# Centromere/kinetochore protein zw10 homolog (Zw10), Rattus norvegicus

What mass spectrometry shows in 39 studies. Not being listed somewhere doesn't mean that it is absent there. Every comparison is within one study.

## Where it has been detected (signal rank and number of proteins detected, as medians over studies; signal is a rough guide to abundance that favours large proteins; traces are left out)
* INS-1E cells	no. 1200 of 10000 (1 study)
* heart primordium	no. 1400 of 7200 (1 study)
* spermatocytes	no. 1100 of 4300 (1 study)
* spermatids	no. 1200 of 4200 (1 study)
* primitive heart tube	no. 1700 of 7100 (1 study)
* prostate	no. 1300 of 3900 (1 study)
* neurointermediate lobe of pituitary	no. 1800 of 7400 (2 studies, 1600 to 2000)
* astrocytes	no. 1300 of 3700 (1 study)
* cardiac fibroblasts	no. 1200 of 2800 (1 study)
* spinal cord	no. 1800 of 6200 (3 studies, 350 to 2000)
* Sertoli cells	no. 1600 of 4400 (1 study)
* left atrium	no. 1900 of 5600 (1 study)
* RCS cells	no. 1500 of 3400 (1 study)
* right atrium	no. 2100 of 5700 (1 study)
* lateral septum	no. 1700 of 3800 (1 study)
* testis	no. 1900 of 4200 (2 studies, 1900 to 2000)
* INS-1 cells	no. 2200 of 5000 (1 study)
* left ventricle	no. 2400 of 5400 (1 study)
* heart	no. 2600 of 6400 (3 studies, 2600 to 4000)
* cultured neuronal cells	no. 2700 of 6300 (1 study)
* cardiomyocytes	no. 2300 of 4200 (2 studies, 1300 to 3200)
* right ventricle	no. 2600 of 5300 (1 study)
* INS-1 832/13 cells	no. 2000 of 3200 (1 study)
* lung	no. 3300 of 7600 (2 studies, 2800 to 3800)
* liver	no. 2600 of 4100 (5 studies, 940 to 3300)
* NR8383 cells	no. 3300 of 6000 (1 study)
* glomerulus	no. 3500 of 6200 (1 study)
* cortical neurons	no. 3100 of 4700 (1 study)
* frontal cortex	no. 3700 of 6700 (1 study)
* hippocampus	no. 4300 of 8000 (3 studies, 3000 to 5600)
* bone marrow mesenchymal stromal cells	no. 4100 of 7300 (1 study)
* kidney tubules	no. 3800 of 5900 (1 study)
* kidney	no. 4700 of 7600 (2 studies, 4600 to 4700)

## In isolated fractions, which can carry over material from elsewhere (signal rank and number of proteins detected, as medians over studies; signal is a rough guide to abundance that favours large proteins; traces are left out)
* L6 myoblasts, membranes	no. 500 of 6200 (1 study)
* INS-1E cells, membranes	no. 630 of 9300 (1 study)
* INS-1E cells, cytoplasm	no. 1400 of 6800 (1 study)
* INS-1E cells, nucleus	no. 2700 of 9300 (1 study)

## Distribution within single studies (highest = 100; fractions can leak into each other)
* testis 100, lung 55, kidney 35
* fractions of INS-1E cells: membranes 100, whole 49, cytoplasm 41, nucleus 14

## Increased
* ATG5 knockout vs wild type, in rat PC12 cells (total cell lysate): 3.8-fold (n=3)

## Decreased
* 7-day myotubes vs undifferentiated myoblasts, in membrane-enriched fraction of rat L6 myoblast cell line differentiated into myotubes: 1.4-fold (n=3)

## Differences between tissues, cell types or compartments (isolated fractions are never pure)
* membrane fraction vs total lysate, in Rattus norvegicus INS-1E cells: 1.7-fold higher (n=3)
* nucleus vs total lysate, in Rattus norvegicus INS-1E cells: 3.3-fold lower (n=3)
* testis vs kidney, in Rattus norvegicus: 3-fold higher (n=4)